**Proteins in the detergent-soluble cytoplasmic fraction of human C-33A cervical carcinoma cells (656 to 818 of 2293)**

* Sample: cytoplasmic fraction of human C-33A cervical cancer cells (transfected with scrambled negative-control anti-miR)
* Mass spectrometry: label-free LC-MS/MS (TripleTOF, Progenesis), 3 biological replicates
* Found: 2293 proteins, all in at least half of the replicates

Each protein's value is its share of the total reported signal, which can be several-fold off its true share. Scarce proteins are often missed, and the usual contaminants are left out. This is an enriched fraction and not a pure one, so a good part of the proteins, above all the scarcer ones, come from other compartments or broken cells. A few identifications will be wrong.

| gene name | accession | name | share (%) | annotated in |
| --- | --- | --- | --- | --- |
| TYMS | P04818 | Thymidylate synthase | 0.022 | nucleus and cytoplasm |
| SLIRP | Q9GZT3 | SRA stem-loop-interacting RNA-binding protein, mitochondrial | 0.022 | mitochondrion and nucleus |
| SRP72 | O76094 | Signal recognition particle subunit SRP72 | 0.022 | cytoplasm and endoplasmic reticulum |
| DDX42 | Q86XP3 | ATP-dependent RNA helicase DDX42 | 0.022 | cytoplasm and nucleus |
| ITGB1 | P05556 | Integrin beta-1 | 0.022 | cell membrane and cell projection |
| SRSF7 | Q16629 | Serine/arginine-rich splicing factor 7 | 0.022 | nucleus and cytoplasm |
| NEK9 | Q8TD19 | Serine/threonine-protein kinase Nek9 | 0.022 | cytoplasm and nucleus |
| XPO7 | Q9UIA9 | Exportin-7 | 0.022 | cytoplasm and nucleus |
| GOLGB1 | Q14789 | Golgin subfamily B member 1 | 0.022 | Golgi |
| BUB3 | O43684 | Mitotic checkpoint protein BUB3 | 0.021 | nucleus and chromosome |
| SF3A3 | Q12874 | Splicing factor 3A subunit 3 | 0.021 | nucleus |
| YME1L1 | Q96TA2 | ATP-dependent zinc metalloprotease YME1L1 | 0.021 | mitochondrion |
| CCAR2/PPFIBP2 | Q8N163 | Cell cycle and apoptosis regulator protein 2 | 0.021 | nucleus and cytoplasm |
| EXOSC8 | Q96B26 | Exosome complex component RRP43 | 0.021 | cytoplasm and nucleus |
| PTGR1 | Q14914 | Prostaglandin reductase 1 | 0.021 | cytoplasm |
| MOGS | Q13724 | Mannosyl-oligosaccharide glucosidase | 0.021 | endoplasmic reticulum |
| FUBP1 | Q96AE4 | Far upstream element-binding protein 1 | 0.021 | nucleus |
| EIF6 | P56537 | Eukaryotic translation initiation factor 6 | 0.021 | cytoplasm and nucleus |
| CKAP4 | Q07065 | Cytoskeleton-associated protein 4 | 0.021 | endoplasmic reticulum and cell membrane |
| ATP6V1A | P38606 | V-type proton ATPase catalytic subunit A | 0.021 | cytoplasm and cytosol |
| CNP/NR0B1/PHTF2 | P09543 | 2',3'-cyclic-nucleotide 3'-phosphodiesterase | 0.021 | membrane and melanosome |
| LETM1/USP22 | O95202 | Mitochondrial proton/calcium exchanger protein | 0.021 | mitochondrion |
| SCCPDH | Q8NBX0 | Saccharopine dehydrogenase-like oxidoreductase | 0.021 |  |
| SRP14 | P37108 | Signal recognition particle 14 kDa protein | 0.021 | cytoplasm |
| NUP210 | Q8TEM1 | Nuclear pore membrane glycoprotein 210 | 0.021 | nucleus and nuclear pore complex |
| EIF3K | Q9UBQ5 | Eukaryotic translation initiation factor 3 subunit K | 0.021 | nucleus and cytoplasm |
| GSR | P00390 | Glutathione reductase, mitochondrial | 0.021 | mitochondrion and cytoplasm |
| ACTR2 | P61160 | Actin-related protein 2 | 0.021 | cytoplasm and cytoskeleton |
| ABCA10 | Q8WWZ4 | ATP-binding cassette sub-family A member 10 | 0.021 | membrane |
| GEMIN5/AP4M1 | Q8TEQ6 | Gem-associated protein 5 | 0.021 | nucleus and nucleoplasm |
| CRYZ | Q08257 | Quinone oxidoreductase | 0.02 | cytoplasm |
| NSF | P46459 | Vesicle-fusing ATPase | 0.02 | cytoplasm |
| MYO1C | O00159 | Unconventional myosin-Ic | 0.02 | cytoplasm and nucleus |
| SNX2 | O60749 | Sorting nexin-2 | 0.02 | early endosome membrane and cell projection |
| SRP9 | P49458 | Signal recognition particle 9 kDa protein | 0.02 | cytoplasm |
| UQCRC2 | P22695 | Cytochrome b-c1 complex subunit 2, mitochondrial | 0.02 | mitochondrion |
| ACADM | P11310 | Medium-chain specific acyl-CoA dehydrogenase, mitochondrial | 0.02 | mitochondrion |
| CHD1 | O14646 | Chromodomain-helicase-DNA-binding protein 1 | 0.02 | nucleus and cytoplasm |
| UNC45A | Q9H3U1 | Protein unc-45 homolog A | 0.02 | cytoplasm and perinuclear region |
| ABHD14B | Q96IU4 | Putative protein-lysine deacylase ABHD14B | 0.02 | cytoplasm and nucleus |
| NAA10 | P41227 | N-alpha-acetyltransferase 10 | 0.02 | cytoplasm and nucleus |
| CLUH | O75153 | Clustered mitochondria protein homolog | 0.02 | cytoplasm and cytoplasmic granule |
| VPS29 | Q9UBQ0 | Vacuolar protein sorting-associated protein 29 | 0.02 | cytoplasm and membrane |
| RNF114 | Q9Y508 | E3 ubiquitin-protein ligase RNF114 | 0.02 | cytoplasm and nucleus |
| PPP2R2A/PPP2R2D | P63151 | Serine/threonine-protein phosphatase 2A 55 kDa regulatory subunit B alpha isoform | 0.02 |  |
| UMPS | P11172 | Uridine 5'-monophosphate synthase | 0.02 |  |
| AKR1A1 | P14550 | Aldo-keto reductase family 1 member A1 | 0.02 | cytoplasm and cytosol |
| PMPCB | O75439 | Mitochondrial-processing peptidase subunit beta | 0.02 | mitochondrion |
| KIF11 | P52732 | Kinesin-like protein KIF11 | 0.02 | cytoplasm and cytoskeleton |
| DNM1L | O00429 | Dynamin-1-like protein | 0.02 | cytoplasm and cytosol |
| SDHA | P31040 | Succinate dehydrogenase [ubiquinone] flavoprotein subunit, mitochondrial | 0.019 | mitochondrion |
| YWHAH | Q04917 | 14-3-3 protein eta | 0.019 |  |
| EIF1AX/EIF1AY | P47813 | Eukaryotic translation initiation factor 1A, X-chromosomal | 0.019 | cytoplasm |
| TWF2 | Q6IBS0 | Twinfilin-2 | 0.019 | cytoplasm and cytoskeleton |
| CEP290 | O15078 | Centrosomal protein of 290 kDa | 0.019 | cytoplasm and cytoskeleton |
| UBA6 | A0AVT1 | Ubiquitin-like modifier-activating enzyme 6 | 0.019 |  |
| PUF60 | Q9UHX1 | Poly(U)-binding-splicing factor PUF60 | 0.019 | nucleus |
| PSMD4 | P55036 | 26S proteasome non-ATPase regulatory subunit 4 | 0.019 |  |
| UGDH | O60701 | UDP-glucose 6-dehydrogenase | 0.019 |  |
| PLEC | Q15149 | Plectin | 0.019 | cytoplasm and cytoskeleton |
| RCN1 | Q15293 | Reticulocalbin-1 | 0.019 | endoplasmic reticulum |
| ANXA4 | P09525 | Annexin A4 | 0.019 | zymogen granule membrane |
| NCBP1 | Q09161 | Nuclear cap-binding protein subunit 1 | 0.019 | nucleus and cytoplasm |
| ENAH | Q8N8S7 | Protein enabled homolog | 0.018 | cytoplasm and cytoskeleton |
| DNAAF5 | Q86Y56 | Dynein axonemal assembly factor 5 | 0.018 | cytoplasm and dynein axonemal particle |
| SMARCC1 | Q92922 | SWI/SNF complex subunit SMARCC1 | 0.018 | nucleus and cytoplasm |
| GATD3 | P0DPI2 | Glutamine amidotransferase-like class 1 domain-containing protein 3, mitochondrial | 0.018 | mitochondrion |
| MOB1B/MOB1A | Q7L9L4 | MOB kinase activator 1B | 0.018 | cytoplasm and nucleus |
| PON2 | Q15165 | Serum paraoxonase/arylesterase 2 | 0.018 | membrane |
| RPL36 | Q9Y3U8 | Large ribosomal subunit protein eL36 | 0.018 | cytoplasm and cytosol |
| RDX | P35241 | Radixin | 0.018 | cell membrane and cytoplasm |
| ECI1 | P42126 | Enoyl-CoA delta isomerase 1, mitochondrial | 0.018 | mitochondrion |
| KIF3B | O15066 | Kinesin-like protein KIF3B | 0.018 | cytoplasm and cytoskeleton |
| ACTL6A | O96019 | Actin-like protein 6A | 0.018 | nucleus |
| CPOX | P36551 | Oxygen-dependent coproporphyrinogen-III oxidase, mitochondrial | 0.018 | mitochondrion |
| CRMP1 | Q14194 | Dihydropyrimidinase-related protein 1 | 0.018 | cytoplasm and cytoskeleton |
| GRWD1 | Q9BQ67 | Glutamate-rich WD repeat-containing protein 1 | 0.018 | nucleus and nucleolus |
| CCDC93 | Q567U6 | Coiled-coil domain-containing protein 93 | 0.018 | early endosome |
| IFT88 | Q13099 | Intraflagellar transport protein 88 homolog | 0.018 | cytoplasm and cytoskeleton |
| NRDC | O43847 | Nardilysin | 0.017 | mitochondrion and cell projection |
| COPS6 | Q7L5N1 | COP9 signalosome complex subunit 6 | 0.017 | nucleus and cytoplasm |
| NUDT5 | Q9UKK9 | ADP-sugar pyrophosphatase | 0.017 | nucleus |
| BCCIP | Q9P287 | BRCA2 and CDKN1A-interacting protein | 0.017 | nucleus and cytoplasm |
| WDR77 | Q9BQA1 | Methylosome protein WDR77 | 0.017 | nucleus and cytoplasm |
| COL6A3 | P12111 | Collagen alpha-3(VI) chain | 0.017 | secreted and extracellular space |
| OSBPL9 | Q96SU4 | Oxysterol-binding protein-related protein 9 | 0.017 | late endosome membrane and Golgi |
| DSTN | P60981 | Destrin | 0.017 |  |
| FKBP10 | Q96AY3 | Peptidyl-prolyl cis-trans isomerase FKBP10 | 0.017 | endoplasmic reticulum |
| PEG10 | Q86TG7 | Retrotransposon-derived protein PEG10 | 0.017 | extracellular vesicle membrane and cytoplasm |
| ESYT1 | Q9BSJ8 | Extended synaptotagmin-1 | 0.017 | endoplasmic reticulum and cell membrane |
| AP2A1 | O95782 | AP-2 complex subunit alpha-1 | 0.017 | cell membrane and membrane |
| RAB5C | P51148 | Ras-related protein Rab-5C | 0.017 | cell membrane and early endosome membrane |
| APMAP | Q9HDC9 | Adipocyte plasma membrane-associated protein | 0.017 | membrane |
| VPS4A | Q9UN37 | Vacuolar protein sorting-associated protein 4A | 0.017 | late endosome membrane and midbody |
| SUCLG1 | P53597 | Succinate--CoA ligase [ADP/GDP-forming] subunit alpha, mitochondrial | 0.017 | mitochondrion |
| MYL6/MYL6B | P60660 | Myosin light polypeptide 6 | 0.017 |  |
| IPO9 | Q96P70 | Importin-9 | 0.017 | cytoplasm and nucleus |
| METAP2 | P50579 | Methionine aminopeptidase 2 | 0.017 | cytoplasm |
| IGF2BP3 | O00425 | Insulin-like growth factor 2 mRNA-binding protein 3 | 0.017 | nucleus and cytoplasm |
| ATXN2L | Q8WWM7 | Ataxin-2-like protein | 0.017 | membrane and cytoplasm |
| RFC3 | P40938 | Replication factor C subunit 3 | 0.017 | nucleus |
| TXNDC12 | O95881 | Thioredoxin domain-containing protein 12 | 0.017 | endoplasmic reticulum |
| PPM1G | O15355 | Protein phosphatase 1G | 0.017 | cytoplasm and membrane |
| RRM2/RRM2B | P31350 | Ribonucleoside-diphosphate reductase subunit M2 | 0.017 | cytoplasm and nucleus |
| MAGOH/MAGOHB | P61326 | Protein mago nashi homolog | 0.017 | nucleus and cytoplasm |
| UBAP2L | Q14157 | Ubiquitin-associated protein 2-like | 0.017 | nucleus and chromosome |
| ABCF2 | Q9UG63 | ATP-binding cassette sub-family F member 2 | 0.017 |  |
| VPS26A | O75436 | Vacuolar protein sorting-associated protein 26A | 0.016 | cytoplasm and endosome membrane |
| DNAJC8 | O75937 | DnaJ homolog subfamily C member 8 | 0.016 | nucleus |
| H1-4/H1-3/H1-2 | P10412 | Histone H1.4 | 0.016 | nucleus and chromosome |
| ACSL3 | O95573 | Fatty acid CoA ligase Acsl3 | 0.016 | mitochondrion and peroxisome |
| MAT2B | Q9NZL9 | Methionine adenosyltransferase 2 subunit beta | 0.016 |  |
| GRHPR | Q9UBQ7 | Glyoxylate reductase/hydroxypyruvate reductase | 0.016 |  |
| NAPA | P54920 | Alpha-soluble NSF attachment protein | 0.016 | cell membrane |
| AIMP2 | Q13155 | Aminoacyl tRNA synthase complex-interacting multifunctional protein 2 | 0.016 | cytoplasm and cytosol |
| NAE1 | Q13564 | NEDD8-activating enzyme E1 regulatory subunit | 0.016 | cell membrane |
| CAPN1 | P07384 | Calpain-1 catalytic subunit | 0.016 | cytoplasm and cell membrane |
| RBM39 | Q14498 | RNA-binding protein 39 | 0.016 | nucleus |
| CDC42 | P60953 | Cell division control protein 42 homolog | 0.016 | cell membrane and cytoplasm |
| CPD | O75976 | Carboxypeptidase D | 0.016 | cell membrane |
| PCMT1 | P22061 | Protein-L-isoaspartate(D-aspartate) O-methyltransferase | 0.016 | cytoplasm and cytosol |
| TARDBP | Q13148 | TAR DNA-binding protein 43 | 0.016 | nucleus and cytoplasm |
| TMED4 | Q7Z7H5 | Transmembrane emp24 domain-containing protein 4 | 0.016 | endoplasmic reticulum |
| HNRNPH3 | P31942 | Heterogeneous nuclear ribonucleoprotein H3 | 0.016 | nucleus |
| DNAJC2 | Q99543 | DnaJ homolog subfamily C member 2 | 0.016 | nucleus and cytoplasm |
| USO1 | O60763 | General vesicular transport factor p115 | 0.016 | cytoplasm and cytosol |
| ECPAS | Q5VYK3 | Proteasome adapter and scaffold protein ECM29 | 0.016 | endoplasmic reticulum and endosome |
| CTNND1 | O60716 | Catenin delta-1 | 0.016 | cell junction and adherens junction |
| NIPSNAP2 | O75323 | Protein NipSnap homolog 2 | 0.016 | mitochondrion |
| GSS | P48637 | Glutathione synthetase | 0.016 |  |
| UBR4 | Q5T4S7 | E3 ubiquitin-protein ligase UBR4 | 0.016 | cytoplasm and cytoskeleton |
| ERO1A | Q96HE7 | ERO1-like protein alpha | 0.015 | endoplasmic reticulum and Golgi |
| DUT | P33316 | Deoxyuridine 5'-triphosphate nucleotidohydrolase, mitochondrial | 0.015 | nucleus and mitochondrion |
| COX4I1 | P13073 | Cytochrome c oxidase subunit 4 isoform 1, mitochondrial | 0.015 | mitochondrion |
| SMU1 | Q2TAY7 | WD40 repeat-containing protein SMU1 | 0.015 | cytoplasm and nucleus |
| MCMBP | Q9BTE3 | Mini-chromosome maintenance complex-binding protein | 0.015 | nucleus |
| RBM12 | Q9NTZ6 | RNA-binding protein 12 | 0.015 | nucleus |
| PPAT | Q06203 | Amidophosphoribosyltransferase | 0.015 |  |
| RPL35 | P42766 | Large ribosomal subunit protein uL29 | 0.015 | cytoplasm |
| HSPBP1 | Q9NZL4 | Hsp70-binding protein 1 | 0.015 |  |
| VPS51 | Q9UID3 | Vacuolar protein sorting-associated protein 51 homolog | 0.015 | Golgi and recycling endosome |
| PCM1 | Q15154 | Pericentriolar material 1 protein | 0.015 | cytoplasm and cytoskeleton |
| DLAT | P10515 | Dihydrolipoyllysine-residue acetyltransferase component of pyruvate dehydrogenase complex, mitochondrial | 0.015 | mitochondrion |
| C3 | P01024 | Complement C3 | 0.015 | secreted and cell surface |
| BLMH | Q13867 | Bleomycin hydrolase | 0.015 | cytoplasm and cytoplasmic granule |
| STAT1 | P42224 | Signal transducer and activator of transcription 1-alpha/beta | 0.015 | cytoplasm and nucleus |
| FUS | P35637 | RNA-binding protein FUS | 0.015 | nucleus |
| NANS | Q9NR45 | N-acetylneuraminate-9-phosphate synthase | 0.015 |  |
| NCKAP1 | Q9Y2A7 | Nck-associated protein 1 | 0.015 | cell membrane and cell projection |
| FXR1 | P51114 | RNA-binding protein FXR1 | 0.015 | cytoplasm and cytoplasmic ribonucleoprotein granule |
| ARPC3 | O15145 | Actin-related protein 2/3 complex subunit 3 | 0.015 | cytoplasm and cytoskeleton |
| HMBS | P08397 | Porphobilinogen deaminase | 0.015 | cytoplasm and cytosol |
| CRKL | P46109 | Crk-like protein | 0.015 |  |
| SEC23A | Q15436 | Protein transport protein Sec23A | 0.015 | cytoplasmic vesicle and copii-coated vesicle membrane |
| SF1 | Q15637 | Splicing factor 1 | 0.015 | nucleus |
| RPL38 | P63173 | Large ribosomal subunit protein eL38 | 0.015 | cytoplasm |
| MAPK1 | P28482 | Mitogen-activated protein kinase 1 | 0.015 | cytoplasm and cytoskeleton |
| CTNNA1 | P35221 | Catenin alpha-1 | 0.015 | cytoplasm and cytoskeleton |
| RDH16 | O75452 | Retinol dehydrogenase 16 | 0.015 | microsome membrane and endoplasmic reticulum |
| VPS4B | O75351 | Vacuolar protein sorting-associated protein 4B | 0.015 | late endosome membrane |
| TBCB | Q99426 | Tubulin-folding cofactor B | 0.014 | cytoplasm and cytoskeleton |
| CIAPIN1 | Q6FI81 | Anamorsin | 0.014 | cytoplasm and nucleus |
| WARS2 | Q9UGM6 | Tryptophan--tRNA ligase, mitochondrial | 0.014 | mitochondrion |